**116 kDa U5 small nuclear ribonucleoprotein component (EFTUD2) in Homo sapiens (entries 1 to 270 of 1082)**

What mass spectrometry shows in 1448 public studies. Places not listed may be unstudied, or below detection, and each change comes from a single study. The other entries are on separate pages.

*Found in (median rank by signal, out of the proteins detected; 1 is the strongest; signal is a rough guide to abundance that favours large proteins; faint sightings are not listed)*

JJN-3 cells | rank 85 of 8400 (1 study)
KYSE-270 cells | rank 85 of 8300 (1 study)
SW1463 cells | rank 91 of 8600 (1 study)
NCI-H929 cells | rank 100 of 8500 (1 study)
Panc 10.05 cells | rank 87 of 5500 (1 study)
dermal microvascular endothelial cells | rank 100 of 6700 (2 studies, 63 to 140)
D283 Med cells | rank 130 of 9600 (1 study)
VM-Cub-1 cells | rank 66 of 2400 (1 study)
cervical squamous cell carcinoma cells | rank 110 of 6300 (1 study)
CD3+ T cells | rank 80 of 3100 (1 study)
HBLAK cells | rank 71 of 2400 (1 study)
1321N1 cells | rank 150 of 11000 (1 study)
astrocytes | rank 95 of 4000 (3 studies, 66 to 450)
SU.86.86 cells | rank 140 of 7900 (1 study)
TIG-3 cells | rank 130 of 6700 (1 study)
Flp-In T-REx 293 cells | rank 150 of 8300 (1 study)
osteosarcoma cells | rank 140 of 7100 (1 study)
293T cells (Homo sapiens with Severe acute respiratory syndrome coronavirus 2) | rank 140 of 7600 (1 study)
acute myeloid leukemia cells | rank 110 of 4300 (1 study)
SW1710 cells | rank 87 of 2500 (1 study)
cultured breast cell line | rank 140 of 6900 (1 study)
MDA-MB-231-LM2 cells | rank 140 of 5600 (1 study)
cholangiocytes | rank 160 of 7500 (1 study)
Ewing sarcoma xenograft tumors (Homo sapiens with Mus musculus) | rank 140 of 5600 (1 study)
OCI-Ly1 cells | rank 170 of 7900 (1 study)
CD4+ CAR-T cells | rank 140 of 5100 (1 study)
K029A cells | rank 160 of 6600 (1 study)
lymphoma cell lines | rank 180 of 9100 (1 study)
brain microvascular endothelial cells | rank 140 of 4900 (5 studies, 79 to 280)
giant cell tumor of bone cells | rank 180 of 7000 (1 study)
TEX cells | rank 170 of 6800 (1 study)
KBM-7 cells | rank 190 of 7500 (1 study)
WaGa cells (Homo sapiens with Merkel cell polyomavirus) | rank 140 of 4200 (1 study)
U251 cells | rank 160 of 5400 (3 studies, 58 to 210)
1BR3-hTERT cells | rank 190 of 7400 (1 study)
H1299 cells | rank 190 of 7300 (3 studies, 100 to 620)
COR-L24 cells | rank 200 of 8500 (1 study)
Hep3B2.1-7 cells | rank 180 of 6600 (1 study)
AGS cells | rank 160 of 5300 (3 studies, 140 to 180)
cancer cell lines | rank 190 of 6900 (2 studies, 82 to 290)
RC-K8 cells | rank 200 of 7800 (1 study)
LM2 cells | rank 200 of 7400 (1 study)
293T cells | rank 170 of 5400 (2 studies, 140 to 190)
peripheral blood AML blasts | rank 170 of 5500 (1 study)
peripheral blood leukemia cells | rank 180 of 5600 (3 studies, 170 to 240)
A549 cells (Homo sapiens with Human adenovirus C serotype 5) | rank 180 of 5600 (1 study)
pheochromocytoma cells | rank 140 of 3600 (1 study)
MOLT-4 cells | rank 180 of 5600 (2 studies, 170 to 180)
MKL-1 cells (Homo sapiens with Merkel cell polyomavirus) | rank 150 of 3900 (1 study)
DKFZ-BT40 cells | rank 180 of 5600 (1 study)
iPSC-derived neural cells | rank 220 of 8300 (1 study)
PeTa cells | rank 150 of 3700 (1 study)
SNU-C5 cells (Homo sapiens with Escherichia coli) | rank 230 of 9100 (1 study)
1411H cells | rank 110 of 2100 (1 study)
N/TERT-1 keratinocytes | rank 210 of 6900 (1 study)
UM-UC-3 cells | rank 160 of 4100 (2 studies, 95 to 230)
TT cells | rank 230 of 8100 (1 study)
naive pluripotent stem cells | rank 170 of 4300 (1 study)
iPSC-derived cardioids | rank 180 of 4600 (1 study)
trophectoderm-like cells | rank 240 of 8600 (1 study)
iPSC-derived neuronal cells | rank 230 of 7600 (1 study)
RH36 cells | rank 180 of 4300 (1 study)
MAST109 cells | rank 250 of 8700 (1 study)
C-28/I2 cells | rank 170 of 3800 (1 study)
SNU-C5 cells | rank 250 of 8000 (1 study)
cultured cancer cells | rank 250 of 8300 (1 study)
RD cells | rank 240 of 7700 (2 studies, 230 to 260)
Huh7 cells (Homo sapiens with SARS coronavirus) | rank 220 of 6500 (1 study)
MEL202 R625G-DEG cells | rank 250 of 7900 (1 study)
GSC456 glioblastoma stem cells | rank 240 of 7000 (1 study)
HaCaT cells (Homo sapiens with Human alphaherpesvirus 1) | rank 220 of 5800 (1 study)
BJ-5ta cells | rank 240 of 6400 (1 study)
lymphoblastoid cells | rank 180 of 3600 (2 studies, 160 to 200)
RKO cells | rank 220 of 5200 (9 studies, middle half 180 to 220)
AML blasts | rank 230 of 5800 (2 studies, 220 to 240)
iPSC-derived cardiac cells | rank 250 of 6800 (1 study)
ovarian clear cell carcinoma cells | rank 240 of 6100 (1 study)
GAMG cells | rank 260 of 7000 (2 studies, 230 to 280)
embryoid bodies | rank 260 of 7200 (1 study)
SaOS-2 cells | rank 230 of 5400 (2 studies, 120 to 330)
hESC-derived organoids | rank 260 of 7200 (1 study)
LS180 cells | rank 330 of 11000 (1 study)
SCaBER cells | rank 230 of 5400 (1 study)
BT-474 cells | rank 240 of 5800 (4 studies, 170 to 330)
NALM-6 cells | rank 290 of 8100 (1 study)
fibroblasts (Homo sapiens with Murine respirovirus) | rank 270 of 7300 (1 study)
ML-2 cells | rank 250 of 5800 (1 study)
low-grade serous ovarian cancer cells | rank 190 of 3400 (1 study)
ReN-derived astrocytes | rank 160 of 2300 (1 study)
SUIT-2.028 cells | rank 140 of 1700 (1 study)
Huh7 cells (Homo sapiens with MERS coronavirus) | rank 270 of 6900 (1 study)
SH-SY5Y cells | rank 280 of 7100 (16 studies, middle half 190 to 530)
HUVEC-CS cells | rank 260 of 5900 (1 study)
CD34+ bone marrow cells | rank 210 of 4100 (1 study)
SNU-423 cells | rank 270 of 6600 (1 study)
NCI-H23 cells | rank 240 of 5400 (2 studies, 12 to 480)
iPS cells | rank 190 of 3400 (5 studies, 130 to 420)
GP2d cells | rank 270 of 6200 (1 study)
Mast97 cells | rank 320 of 8700 (1 study)
bladder cancer cell lines | rank 240 of 4900 (1 study)
head and neck squamous cell carcinoma tumor | rank 330 of 9200 (1 study)
NCI-H1568 cells | rank 290 of 7200 (1 study)
HCCLM3 cells | rank 260 of 5800 (1 study)
EA.hy926 cells | rank 310 of 7900 (2 studies, 120 to 510)
A549 cells (Homo sapiens with Influenza B virus) | rank 260 of 5300 (1 study)
U1 cells (Homo sapiens with Human immunodeficiency virus 1) | rank 290 of 6400 (1 study)
fibroblasts (Homo sapiens with human cytomegalovirus) | rank 290 of 6600 (1 study)
OCI-AML5 cells | rank 280 of 5900 (1 study)
Expi293F cells | rank 210 of 3400 (1 study)
OMM2.3 cells | rank 210 of 3300 (1 study)
skeletal muscle organoids | rank 110 of 920 (1 study)
SK-MEL-28 cells | rank 300 of 7000 (2 studies, 270 to 340)
embryonic stem cells | rank 310 of 7100 (6 studies, 78 to 810)
naive T cells | rank 270 of 5400 (1 study)
HSMM-C3 cells | rank 240 of 4100 (1 study)
KCNR cells | rank 350 of 8700 (1 study)
KM12L4a cells | rank 280 of 5600 (1 study)
PLB-985 cells | rank 290 of 5900 (1 study)
A549 cells (Homo sapiens with Simian adenovirus Y25 with Severe acute respiratory syndrome coronavirus 2) | rank 300 of 6400 (1 study)
SCC13 cells | rank 250 of 4400 (1 study)
SKOV3-IP1 cells | rank 300 of 6300 (1 study)
OCI-AML2 cells | rank 270 of 5200 (2 studies, 220 to 320)
HepAD38 cells | rank 250 of 4400 (1 study)
LM3 cells | rank 270 of 5300 (1 study)
HFFF-TERT fibroblasts (Homo sapiens with Vaccinia virus) | rank 310 of 6900 (2 studies, 220 to 400)
SW620 cells | rank 270 of 5000 (6 studies, 200 to 560)
proximal tubular epithelial cells | rank 300 of 6400 (1 study)
stem cell-derived cerebral organoids | rank 280 of 5600 (1 study)
SF188 cells | rank 200 of 2800 (1 study)
SIG-M5 cells | rank 290 of 5800 (1 study)
HFFF-TERT fibroblasts (Homo sapiens with human cytomegalovirus) | rank 290 of 5800 (1 study)
JeKo-1 cells | rank 280 of 5500 (1 study)
Panc-1 cells | rank 280 of 5300 (9 studies, middle half 130 to 520)
OECM-1 cells | rank 310 of 6700 (1 study)
ACHN cells | rank 230 of 3400 (1 study)
HFFF-TERT fibroblasts | rank 320 of 6900 (2 studies, 250 to 400)
thymus | rank 220 of 3100 (1 study)
T-REx-293 cells | rank 330 of 7100 (2 studies, 230 to 430)
HL-60 cells | rank 260 of 4600 (6 studies, 130 to 1700)
VCaP cells | rank 330 of 7100 (1 study)
A1847 cells | rank 260 of 4400 (1 study)
mammary xenograft tumor (Homo sapiens with Mus musculus) | rank 360 of 8100 (1 study)
Flp-In 293 cells | rank 340 of 7700 (1 study)
SK-N-SH cells | rank 230 of 3300 (1 study)
memory T cells | rank 300 of 5500 (1 study)
MM6 cells | rank 310 of 5900 (1 study)
A-498 cells | rank 290 of 5300 (2 studies, 260 to 320)
HT-29 cells | rank 340 of 7100 (6 studies, 230 to 950)
Huh1 cells | rank 310 of 5900 (2 studies, 220 to 400)
Burkitt lymphoma tumor | rank 280 of 4900 (1 study)
cancer-associated fibroblasts | rank 330 of 6700 (2 studies, 290 to 370)
breast cell lines | rank 200 of 2300 (1 study)
UT-7 cells | rank 310 of 5900 (1 study)
451Lu cells | rank 260 of 4000 (1 study)
KG-1 cells | rank 320 of 6000 (1 study)
induced pluripotent stem cells | rank 340 of 7000 (20 studies, middle half 190 to 520)
Mono-Mac-6 cells | rank 320 of 6000 (1 study)
endothelial cells | rank 210 of 2700 (2 studies, 200 to 220)
Caco-2 cells (Homo sapiens with Severe acute respiratory syndrome coronavirus 2) | rank 290 of 5100 (4 studies, 240 to 480)
fibroblasts (Homo sapiens with Human betaherpesvirus 5) | rank 340 of 6900 (1 study)
HEK293T cells | rank 290 of 5100 (48 studies, middle half 210 to 390)
HAP1 cells | rank 340 of 7000 (12 studies, middle half 180 to 500)
THP-1 macrophages (Homo sapiens with Vaccinia virus) | rank 350 of 7200 (1 study)
gastric cancer cell lines | rank 360 of 7500 (1 study)
PL-21 cells | rank 320 of 5700 (1 study)
HCT116 cells | rank 300 of 5100 (34 studies, middle half 220 to 370)
HEK293 cells | rank 300 of 5300 (54 studies, middle half 190 to 470)
DKFZ-BT66 cells | rank 320 of 5700 (1 study)
RS4;11 cells | rank 320 of 5800 (1 study)
Patu-T cells | rank 220 of 2800 (1 study)
A375 cells | rank 310 of 5500 (15 studies, middle half 260 to 510)
U2OS cells | rank 290 of 4800 (20 studies, middle half 190 to 530)
CD34+ hematopoietic stem/progenitor cells | rank 360 of 7000 (1 study)
EOL-1 cells | rank 330 of 5900 (1 study)
CD4+CCR6+ T cells | rank 310 of 5000 (1 study)
iPSC-derived myoblasts | rank 330 of 5700 (1 study)
A549 cells | rank 340 of 6200 (31 studies, middle half 280 to 590)
PNT1A cells | rank 320 of 5300 (1 study)
U937 cells | rank 320 of 5400 (6 studies, 170 to 680)
SET-2 cells | rank 340 of 5900 (1 study)
SK-N-SH cells (Homo sapiens with Japanese encephalitis virus) | rank 250 of 3200 (1 study)
ME-1 cells | rank 330 of 5800 (1 study)
Kasumi-1 cells | rank 300 of 4500 (3 studies, 190 to 610)
SW480 and SW620 cells | rank 270 of 3700 (1 study)
craniopharyngioma | rank 270 of 3600 (1 study)
neural progenitor cells | rank 340 of 5700 (5 studies, 87 to 690)
astrocytes (Homo sapiens with Human immunodeficiency virus 1 with Severe acute respiratory syndrome coronavirus 2) | rank 330 of 5600 (1 study)
KG-1a cells | rank 340 of 6000 (1 study)
HFFF-TERT fibroblasts (Homo sapiens with Human betaherpesvirus 5) | rank 370 of 7000 (2 studies, 190 to 560)
NB1 cells | rank 410 of 8300 (2 studies, 350 to 460)
medulloblastoma | rank 390 of 7700 (2 studies, 240 to 550)
urothelial tumoroids | rank 280 of 3800 (1 study)
peripheral blood leukocytes | rank 280 of 4100 (1 study)
KM12 cells | rank 330 of 5500 (2 studies, 310 to 350)
NB4 cells | rank 310 of 4900 (2 studies, 270 to 360)
mesangial cells | rank 370 of 6800 (1 study)
testis | rank 280 of 3900 (2 studies, 220 to 340)
A549-hACE2 cells | rank 370 of 6700 (1 study)
ECRF24 cells | rank 260 of 3300 (1 study)
H4 cells | rank 330 of 5100 (1 study)
T24 cells | rank 250 of 3000 (3 studies, 240 to 1600)
iPSC-derived podocytes | rank 270 of 3400 (1 study)
PSN1 cells | rank 430 of 8900 (1 study)
urothelial cells (Homo sapiens with BK polyomavirus) | rank 400 of 7500 (1 study)
A549-hACE2 cells (Homo sapiens with Severe acute respiratory syndrome coronavirus 2) | rank 380 of 6700 (1 study)
MIA PaCa-2 cells | rank 330 of 5100 (13 studies, middle half 210 to 440)
SeAx cells | rank 270 of 3500 (1 study)
urothelial cells | rank 400 of 7500 (1 study)
SW480 cells | rank 370 of 6500 (9 studies, middle half 280 to 500)
LS1034 cells | rank 420 of 7900 (1 study)
Hs 578T cells | rank 350 of 5600 (2 studies, 260 to 440)
SK-N-SH cells (Homo sapiens with West Nile virus) | rank 270 of 3200 (1 study)
SK-N-BE(2) cells (Homo sapiens with Human alphaherpesvirus 3) | rank 350 of 5600 (1 study)
SD-1 cells | rank 360 of 5700 (1 study)
Merkel cell carcinoma xenograft tumor (Homo sapiens with Mus musculus) | rank 490 of 11000 (1 study)
KARPAS-45 cells | rank 270 of 3400 (1 study)
LP-1 cells | rank 430 of 8100 (1 study)
thoracic aorta | rank 390 of 6800 (1 study)
92-1 cells | rank 260 of 2900 (1 study)
lentoid bodies | rank 450 of 8700 (1 study)
A2780 cells | rank 370 of 6100 (4 studies, 75 to 1000)
A673 cells | rank 370 of 5900 (2 studies, 230 to 510)
cortical organoids | rank 340 of 4800 (5 studies, 280 to 430)
pluripotent stem cell-derived neurons | rank 310 of 4100 (1 study)
cortical plate | rank 250 of 2600 (1 study)
MDA-MB-435 cells | rank 220 of 2000 (1 study)
renal proximal tubular epithelial cells | rank 430 of 7500 (1 study)
CHLA-266 cells | rank 260 of 2700 (1 study)
K562 cells | rank 380 of 5900 (24 studies, middle half 210 to 560)
pancreatic duct-like organoids | rank 360 of 5200 (2 studies, 270 to 440)
osteoblasts | rank 420 of 7100 (1 study)
WM-266-4 cells | rank 250 of 2500 (1 study)
liver sinusoidal endothelial cells | rank 410 of 6800 (1 study)
renal proximal tubular epithelial cells (Homo sapiens with BK polyomavirus) | rank 430 of 7500 (1 study)
BT12 cells | rank 240 of 2400 (1 study)
OV231 cells | rank 420 of 7200 (1 study)
MCF7 and T47D cells | rank 430 of 7400 (1 study)
A431/CCKBR cells | rank 300 of 3500 (1 study)
OPM-2 cells | rank 450 of 8100 (1 study)
peripheral blood mononuclear cells | rank 390 of 5900 (5 studies, 130 to 1400)
HEK293T cells (Homo sapiens with Severe acute respiratory syndrome coronavirus 2) | rank 370 of 5200 (1 study)
decidua | rank 220 of 1900 (1 study)
OCI-AML3 cells | rank 330 of 4300 (3 studies, 260 to 600)
Jurkat cells | rank 380 of 5600 (19 studies, middle half 250 to 500)
pancreatic cancer cells | rank 400 of 6300 (3 studies, 160 to 460)
retinal pigment epithelium | rank 430 of 7100 (1 study)
MDA-MB-468 cells | rank 380 of 5600 (5 studies, 140 to 500)
neural stem cells | rank 470 of 8400 (2 studies, 370 to 570)
BE(2)-C cells | rank 380 of 5400 (2 studies, 94 to 670)
HEL92.1.7 cells | rank 400 of 5800 (1 study)
UPMD2 cells | rank 290 of 3200 (1 study)
primary hepatocytes | rank 380 of 5400 (2 studies, 250 to 510)
BxPC-3 cells | rank 300 of 3300 (3 studies, 300 to 450)
Huh7 cells (Homo sapiens with Severe acute respiratory syndrome coronavirus 2) | rank 400 of 5900 (2 studies, 180 to 630)
BT-549 cells | rank 400 of 5900 (4 studies, 180 to 930)
WM239A cells | rank 440 of 7200 (1 study)
ventricular zone | rank 270 of 2600 (1 study)
astrocytes (Homo sapiens with Severe acute respiratory syndrome coronavirus 2) | rank 400 of 5600 (1 study)
HT-1080 cells | rank 380 of 5000 (5 studies, 220 to 1100)
pancreatic stellate cells | rank 350 of 4200 (1 study)
HPB-ALL cells | rank 300 of 3200 (1 study)
CHP-212 cells | rank 230 of 1900 (1 study)
OKF6/TERT1 cells | rank 340 of 4100 (1 study)
stem cell-derived islets | rank 360 of 4700 (1 study)
ERα-CALUX cells | rank 370 of 4700 (1 study)
midbrain organoids | rank 350 of 4400 (2 studies, 340 to 370)
iPSC-derived astrocytes (Homo sapiens with JC polyomavirus) | rank 470 of 7600 (1 study)
glioblastoma stem cells | rank 290 of 2900 (2 studies, 170 to 410)
T-ALL cells | rank 370 of 4800 (2 studies, 300 to 440)
P12-ICHIKAWA cells | rank 310 of 3300 (1 study)